**TRAPPC4 Trafficking protein particle complex subunit 4, Gallus gallus [F1NU38]**

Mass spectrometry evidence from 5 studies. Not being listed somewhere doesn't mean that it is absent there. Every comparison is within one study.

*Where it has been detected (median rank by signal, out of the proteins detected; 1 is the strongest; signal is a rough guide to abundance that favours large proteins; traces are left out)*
* brain  no. 1600 of 6300 (1 study)
* midbrain  no. 2300 of 5800 (1 study)
* liver  no. 2600 of 5300 (1 study)
* DT40 cells  no. 3200 of 5100 (2 studies, 2400 to 4000)